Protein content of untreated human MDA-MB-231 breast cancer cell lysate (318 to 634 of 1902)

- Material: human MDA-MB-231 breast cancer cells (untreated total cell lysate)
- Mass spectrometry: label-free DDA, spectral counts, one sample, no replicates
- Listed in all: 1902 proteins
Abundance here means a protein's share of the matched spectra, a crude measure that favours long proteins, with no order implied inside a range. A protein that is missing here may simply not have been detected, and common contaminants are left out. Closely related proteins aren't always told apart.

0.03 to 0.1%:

| symbol | protein |
| --- | --- |
| ABCE1 | ATP-binding cassette sub-family E member 1 |
| ABCF1 | ATP-binding cassette sub-family F member 1 |
| ACAT1 | Acetyl-CoA acetyltransferase, mitochondrial |
| ACAT2 | Acetyl-CoA acetyltransferase, cytosolic |
| ACIN1 | Apoptotic chromatin condensation inducer in the nucleus |
| ACO2 | Aconitate hydratase, mitochondrial |
| ACSL4 | Long-chain-fatty-acid--CoA ligase 4 |
| ACTR1A | Alpha-centractin |
| ADGRE5 | Adhesion G protein-coupled receptor E5 |
| ADSL | Adenylosuccinate lyase |
| AGPS | Alkyldihydroxyacetonephosphate synthase, peroxisomal |
| AIMP1 | Aminoacyl tRNA synthase complex-interacting multifunctional protein 1 |
| AK2 | Adenylate kinase 2, mitochondrial |
| AKR1B1 | Aldo-keto reductase family 1 member B1 |
| ALDH18A1 | Delta-1-pyrroline-5-carboxylate synthase |
| ALDH7A1 | Alpha-aminoadipic semialdehyde dehydrogenase |
| ALDH9A1 | 4-trimethylaminobutyraldehyde dehydrogenase |
| ANP32A | Acidic leucine-rich nuclear phosphoprotein 32 family member A |
| ANXA11 | Annexin A11 |
| ANXA3 | Annexin A3 |
| ANXA7 | Annexin A7 |
| AP1M1 | AP-1 complex subunit mu-1 |
| AP2M1 | AP-2 complex subunit mu |
| APEH | Acylamino-acid-releasing enzyme |
| APEX1 | DNA repair nuclease/redox regulator APEX1 |
| APMAP | Adipocyte plasma membrane-associated protein |
| ARF1 | ADP-ribosylation factor 1 |
| ARHGEF2 | Rho guanine nucleotide exchange factor 2 |
| ARPC2 | Actin-related protein 2/3 complex subunit 2 |
| ATL3 | Atlastin-3 |
| BAG3 | BAG family molecular chaperone regulator 3 |
| BASP1 | Brain acid soluble protein 1 |
| BZW1 | eIF5-mimic protein 2 |
| CALM1 | Calmodulin-1 |
| CALU | Calumenin |
| CAPG | Macrophage-capping protein |
| CAPZA1 | F-actin-capping protein subunit alpha-1 |
| CAPZB | F-actin-capping protein subunit beta |
| CARS1 | Cysteine--tRNA ligase, cytoplasmic |
| CAT | Catalase |
| CAV1 | Caveolin-1 |
| CAVIN1 | Caveolae-associated protein 1 |
| CBR1 | Carbonyl reductase [NADPH] 1 |
| CBX3 | Chromobox protein homolog 3 |
| CCAR2 | Cell cycle and apoptosis regulator protein 2 |
| CD2AP | CD2-associated protein |
| CD55 | Complement decay-accelerating factor |
| CDC37 | Hsp90 co-chaperone Cdc37 |
| CDK1 | Cyclin-dependent kinase 1 |
| CHD4 | Chromodomain-helicase-DNA-binding protein 4 |
| CKB | Creatine kinase B-type |
| CLIC1 | Chloride intracellular channel protein 1 |
| CLIC4 | Chloride intracellular channel protein 4 |
| CNDP2 | Cytosolic non-specific dipeptidase |
| CORO1B | Coronin-1B |
| COTL1 | Coactosin-like protein |
| CPNE1 | Copine-1 |
| CPNE3 | Copine-3 |
| CPOX | Oxygen-dependent coproporphyrinogen-III oxidase, mitochondrial |
| CS | Citrate synthase, mitochondrial |
| CSNK2A1 | Casein kinase II subunit alpha |
| CSRP1 | Cysteine and glycine-rich protein 1 |
| CTTN | Src substrate cortactin |
| CUL4B | Cullin-4B |
| CYFIP1 | Cytoplasmic FMR1-interacting protein 1 |
| DARS1 | Aspartate--tRNA ligase, cytoplasmic |
| DBNL | Drebrin-like protein |
| DCTN2 | Dynactin subunit 2 |
| DDX1 | ATP-dependent RNA helicase DDX1 |
| DDX17 | Probable ATP-dependent RNA helicase DDX17 |
| DDX46 | Probable ATP-dependent RNA helicase DDX46 |
| DEK | Protein DEK |
| DKC1 | H/ACA ribonucleoprotein complex subunit DKC1 |
| DLD | Dihydrolipoyl dehydrogenase, mitochondrial |
| DNAJA1 | DnaJ homolog subfamily A member 1 |
| DNM1L | Dynamin-1-like protein |
| DNMT1 | DNA (cytosine-5)-methyltransferase 1 |
| DPP3 | Dipeptidyl peptidase 3 |
| DSTN | Destrin |
| DYNC1I2 | Cytoplasmic dynein 1 intermediate chain 2 |
| ECHS1 | Enoyl-CoA hydratase, mitochondrial |
| EEF1B2 | Elongation factor 1-beta |
| EFTUD2 | 116 kDa U5 small nuclear ribonucleoprotein component |
| EHD4 | EH domain-containing protein 4 |
| EIF2A | Eukaryotic translation initiation factor 2A |
| EIF2S1 | Eukaryotic translation initiation factor 2 subunit 1 |
| EIF2S2 | Eukaryotic translation initiation factor 2 subunit 2 |
| EIF3D | Eukaryotic translation initiation factor 3 subunit D |
| EIF3F | Eukaryotic translation initiation factor 3 subunit F |
| EIF3H | Eukaryotic translation initiation factor 3 subunit H |
| EIF3I | Eukaryotic translation initiation factor 3 subunit I |
| EIF3M | Eukaryotic translation initiation factor 3 subunit M |
| EIF4H | Eukaryotic translation initiation factor 4H |
| EIF5B | Eukaryotic translation initiation factor 5B |
| ELAVL1 | ELAV-like protein 1 |
| EPHA2 | Ephrin type-A receptor 2 |
| ERP29 | Endoplasmic reticulum resident protein 29 |
| ERP44 | Endoplasmic reticulum resident protein 44 |
| ESYT2 | Extended synaptotagmin-2 |
| FARSB | Phenylalanine--tRNA ligase beta subunit |
| FEN1 | Flap endonuclease 1 |
| FLII | Protein flightless-1 homolog |
| FLOT1 | Flotillin-1 |
| FSCN1 | Fascin |
| FUBP1 | Far upstream element-binding protein 1 |
| FUS | RNA-binding protein FUS |
| G3BP1 | Ras GTPase-activating protein-binding protein 1 |
| GDI1 | Rab GDP dissociation inhibitor alpha |
| GLO1 | Lactoylglutathione lyase |
| GMPS | GMP synthase [glutamine-hydrolyzing] |
| GNB1 | Guanine nucleotide-binding protein G(I)/G(S)/G(T) subunit beta-1 |
| GNE | Bifunctional UDP-N-acetylglucosamine 2-epimerase/N-acetylmannosamine kinase |
| GOT1 | Aspartate aminotransferase, cytoplasmic |
| GOT2 | Aspartate aminotransferase, mitochondrial |
| GPD2 | Glycerol-3-phosphate dehydrogenase, mitochondrial |
| GRHPR | Glyoxylate reductase/hydroxypyruvate reductase |
| GSS | Glutathione synthetase |
| GSTP1 | Glutathione S-transferase P |
| H1-2 | Histone H1.2 |
| H3C1 | Histone H3.1 |
| HADHB | Trifunctional enzyme subunit beta, mitochondrial |
| HARS1 | Histidine--tRNA ligase, cytoplasmic |
| HCFC1 | Host cell factor 1 |
| HNRNPA3 | Heterogeneous nuclear ribonucleoprotein A3 |
| HNRNPH1 | Heterogeneous nuclear ribonucleoprotein H |
| HNRNPH3 | Heterogeneous nuclear ribonucleoprotein H3 |
| HPCAL1 | Hippocalcin-like protein 1 |
| HSD17B10 | 3-hydroxyacyl-CoA dehydrogenase type-2 |
| HSPA4L | Heat shock 70 kDa protein 4L |
| IARS2 | Isoleucine--tRNA ligase, mitochondrial |
| IDH1 | Isocitrate dehydrogenase [NADP] cytoplasmic |
| IGF2BP3 | Insulin-like growth factor 2 mRNA-binding protein 3 |
| IGF2R | Cation-independent mannose-6-phosphate receptor |
| ILK | Scaffold protein ILK |
| IMMT | MICOS complex subunit MIC60 |
| INF2 | Inverted formin-2 |
| IPO4 | Importin-4 |
| ITPR3 | Inositol 1,4,5-trisphosphate-gated calcium channel ITPR3 |
| KARS1 | Lysine--tRNA ligase |
| KPNA2 | Importin subunit alpha-1 |
| LIMA1 | LIM domain and actin-binding protein 1 |
| LRRC47 | Leucine-rich repeat-containing protein 47 |
| LRRC59 | Leucine-rich repeat-containing protein 59 |
| LRRFIP1 | Leucine-rich repeat flightless-interacting protein 1 |
| MACF1 | Microtubule-actin cross-linking factor 1, isoforms 1/2/3/4/5 |
| MAGED2 | Melanoma-associated antigen D2 |
| MAP2K2 | Dual specificity mitogen-activated protein kinase kinase 2 |
| MAPRE1 | Microtubule-associated protein RP/EB family member 1 |
| MARCKS | Myristoylated alanine-rich C-kinase substrate |
| MCM2 | DNA replication licensing factor MCM2 |
| MCM5 | DNA replication licensing factor MCM5 |
| MCM6 | DNA replication licensing factor MCM6 |
| MCM7 | DNA replication licensing factor MCM7 |
| MDH1 | Malate dehydrogenase, cytoplasmic |
| MTA2 | Metastasis-associated protein MTA2 |
| MYL12A | Myosin regulatory light chain 12A |
| MYL6 | Myosin light polypeptide 6 |
| NAA15 | N-alpha-acetyltransferase 15, NatA auxiliary subunit |
| NANS | N-acetylneuraminate-9-phosphate synthase |
| NAPA | Alpha-soluble NSF attachment protein |
| NARS1 | Asparagine--tRNA ligase, cytoplasmic |
| NASP | Nuclear autoantigenic sperm protein |
| NAT10 | RNA cytidine acetyltransferase |
| NCBP1 | Nuclear cap-binding protein subunit 1 |
| NDUFS1 | NADH-ubiquinone oxidoreductase 75 kDa subunit, mitochondrial |
| NME1 | Nucleoside diphosphate kinase A |
| NNT | NAD(P) transhydrogenase, mitochondrial |
| NOMO2 | BOS complex subunit NOMO2 |
| NOP58 | Nucleolar protein 58 |
| NRDC | Nardilysin |
| NSUN2 | RNA cytosine C(5)-methyltransferase NSUN2 |
| NUDC | Nuclear migration protein nudC |
| NUP155 | Nuclear pore complex protein Nup155 |
| NUP93 | Nuclear pore complex protein Nup93 |
| OXSR1 | Serine/threonine-protein kinase OSR1 |
| P3H1 | Prolyl 3-hydroxylase 1 |
| P4HA1 | Prolyl 4-hydroxylase subunit alpha-1 |
| PAFAH1B1 | Platelet-activating factor acetylhydrolase IB subunit beta |
| PAICS | Bifunctional phosphoribosylaminoimidazole carboxylase/phosphoribosylaminoimidazole succinocarboxamide synthetase |
| PAK2 | Serine/threonine-protein kinase PAK 2 |
| PARK7 | Parkinson disease protein 7 |
| PCBP2 | Poly(rC)-binding protein 2 |
| PCNA | Proliferating cell nuclear antigen |
| PDIA6 | Protein disulfide-isomerase A6 |
| PDLIM1 | PDZ and LIM domain protein 1 |
| PDLIM5 | PDZ and LIM domain protein 5 |
| PDLIM7 | PDZ and LIM domain protein 7 |
| PDS5A | Sister chromatid cohesion protein PDS5 homolog A |
| PEBP1 | Phosphatidylethanolamine-binding protein 1 |
| PEPD | Xaa-Pro dipeptidase |
| PGD | 6-phosphogluconate dehydrogenase, decarboxylating |
| PHB1 | Prohibitin 1 |
| PHB2 | Prohibitin-2 |
| PICALM | Phosphatidylinositol-binding clathrin assembly protein |
| PNP | Purine nucleoside phosphorylase |
| PPA1 | Inorganic pyrophosphatase |
| PPIB | Peptidyl-prolyl cis-trans isomerase B |
| PPP1R12A | Protein phosphatase 1 regulatory subunit 12A |
| PPP2CB | Serine/threonine-protein phosphatase 2A catalytic subunit beta isoform |
| PRDX3 | Thioredoxin-dependent peroxide reductase, mitochondrial |
| PRDX5 | Peroxiredoxin-5, mitochondrial |
| PRKAR2A | cAMP-dependent protein kinase type II-alpha regulatory subunit |
| PRKCA | Protein kinase C alpha type |
| PRMT1 | Protein arginine N-methyltransferase 1 |
| PRPF19 | Pre-mRNA-processing factor 19 |
| PSAP | Prosaposin |
| PSAT1 | Phosphoserine aminotransferase |
| PSMA2 | Proteasome subunit alpha type-2 |
| PSMA6 | Proteasome subunit alpha type-6 |
| PSMA7 | Proteasome subunit alpha type-7 |
| PSMC4 | 26S proteasome regulatory subunit 6B |
| PSMC5 | 26S proteasome regulatory subunit 8 |
| PSMD11 | 26S proteasome non-ATPase regulatory subunit 11 |
| PSMD12 | 26S proteasome non-ATPase regulatory subunit 12 |
| PSMD13 | 26S proteasome non-ATPase regulatory subunit 13 |
| PSMD5 | 26S proteasome non-ATPase regulatory subunit 5 |
| PSMD6 | 26S proteasome non-ATPase regulatory subunit 6 |
| PSME1 | Proteasome activator complex subunit 1 |
| PTPN1 | Tyrosine-protein phosphatase non-receptor type 1 |
| PTPN11 | Tyrosine-protein phosphatase non-receptor type 11 |
| PXN | Paxillin |
| RAB14 | Ras-related protein Rab-14 |
| RAB1A | Ras-related protein Rab-1A |
| RAB5C | Ras-related protein Rab-5C |
| RAB7A | Ras-related protein Rab-7a |
| RAD23B | UV excision repair protein RAD23 homolog B |
| RANBP2 | E3 SUMO-protein ligase RanBP2 |
| RANGAP1 | Ran GTPase-activating protein 1 |
| RAP1GDS1 | Rap1 GTPase-GDP dissociation stimulator 1 |
| RBM14 | RNA-binding protein 14 |
| RHOA | Transforming protein RhoA |
| RNPEP | Aminopeptidase B |
| RPA1 | Replication protein A 70 kDa DNA-binding subunit |
| RPL10 | Large ribosomal subunit protein uL16 |
| RPL12 | Large ribosomal subunit protein uL11 |
| RPL15 | Large ribosomal subunit protein eL15 |
| RPL17 | Large ribosomal subunit protein uL22 |
| RPL23A | Large ribosomal subunit protein uL23 |
| RPL26 | Large ribosomal subunit protein uL24 |
| RPL28 | Large ribosomal subunit protein eL28 |
| RPL5 | Large ribosomal subunit protein uL18 |
| RPL6 | Large ribosomal subunit protein eL6 |
| RPL7A | Large ribosomal subunit protein eL8 |
| RPL8 | Large ribosomal subunit protein uL2 |
| RPS10 | Small ribosomal subunit protein eS10 |
| RPS11 | Small ribosomal subunit protein uS17 |
| RPS12 | Small ribosomal subunit protein eS12 |
| RPS14 | Small ribosomal subunit protein uS11 |
| RPS15A | Small ribosomal subunit protein uS8 |
| RPS16 | Small ribosomal subunit protein uS9 |
| RPS17 | Small ribosomal subunit protein eS17 |
| RPS2 | Small ribosomal subunit protein uS5 |
| RPS5 | Small ribosomal subunit protein uS7 |
| RPS8 | Small ribosomal subunit protein eS8 |
| RPS9 | Small ribosomal subunit protein uS4 |
| RPSA | Small ribosomal subunit protein uS2 |
| RSL1D1 | Ribosomal L1 domain-containing protein 1 |
| RTCB | RNA-splicing ligase RtcB homolog |
| RUVBL1 | RuvB-like 1 |
| RUVBL2 | RuvB-like 2 |
| SAFB2 | Scaffold attachment factor B2 |
| SARS1 | Serine--tRNA ligase, cytoplasmic |
| SCFD1 | Sec1 family domain-containing protein 1 |
| SCP2 | Sterol carrier protein 2 |
| SDHA | Succinate dehydrogenase [ubiquinone] flavoprotein subunit, mitochondrial |
| SEC31A | Protein transport protein Sec31A |
| SEPTIN11 | Septin-11 |
| SEPTIN9 | Septin-9 |
| SERPINB1 | Leukocyte elastase inhibitor |
| SERPINB6 | Serpin B6 |
| SF1 | Splicing factor 1 |
| SF3A1 | Splicing factor 3A subunit 1 |
| SF3A3 | Splicing factor 3A subunit 3 |
| SFN | 14-3-3 protein sigma |
| SFXN1 | Sideroflexin-1 |
| SLC25A24 | Mitochondrial adenyl nucleotide antiporter SLC25A24 |
| SLC25A3 | Solute carrier family 25 member 3 |
| SMC1A | Structural maintenance of chromosomes protein 1A |
| SMC4 | Structural maintenance of chromosomes protein 4 |
| SNRNP70 | U1 small nuclear ribonucleoprotein 70 kDa |
| SNX6 | Sorting nexin-6 |
| SPAG9 | C-Jun-amino-terminal kinase-interacting protein 4 |
| SQOR | Sulfide:quinone oxidoreductase, mitochondrial |
| SRP68 | Signal recognition particle subunit SRP68 |
| SRP72 | Signal recognition particle subunit SRP72 |
| SRRM2 | Serine/arginine repetitive matrix protein 2 |
| SRRT | Serrate RNA effector molecule homolog |
| SRSF1 | Serine/arginine-rich splicing factor 1 |
| SRSF7 | Serine/arginine-rich splicing factor 7 |
| STAT1 | Signal transducer and activator of transcription 1-alpha/beta |
| STAT3 | Signal transducer and activator of transcription 3 |
| STK10 | Serine/threonine-protein kinase 10 |
| TECR | Very-long-chain enoyl-CoA reductase |
| TES | Testin |
| TNPO1 | Transportin-1 |
| TOMM70 | Mitochondrial import receptor subunit TOM70 |
| TPP2 | Tripeptidyl-peptidase 2 |
| TPT1 | Translationally-controlled tumor protein |
| TRIM25 | E3 ubiquitin/ISG15 ligase TRIM25 |
| TUBB4B | Tubulin beta-4B chain |
| TXN | Thioredoxin |
| TXNDC5 | Thioredoxin domain-containing protein 5 |
| TXNL1 | Thioredoxin-like protein 1 |
| UBA6 | Ubiquitin-like modifier-activating enzyme 6 |
| UGDH | UDP-glucose 6-dehydrogenase |
| UGGT1 | UDP-glucose:glycoprotein glucosyltransferase 1 |
| UQCRC1 | Cytochrome b-c1 complex subunit 1, mitochondrial |
| USO1 | General vesicular transport factor p115 |
| USP14 | Ubiquitin carboxyl-terminal hydrolase 14 |
| UTRN | Utrophin |
| VDAC1 | Non-selective voltage-gated ion channel VDAC1 |
| VPS35 | Vacuolar protein sorting-associated protein 35 |
| WARS1 | Tryptophan--tRNA ligase, cytoplasmic |
| XPO5 | Exportin-5 |
| XRN2 | 5'-3' exoribonuclease 2 |
| YBX1 | Y-box-binding protein 1 |
| YWHAB | 14-3-3 protein beta/alpha |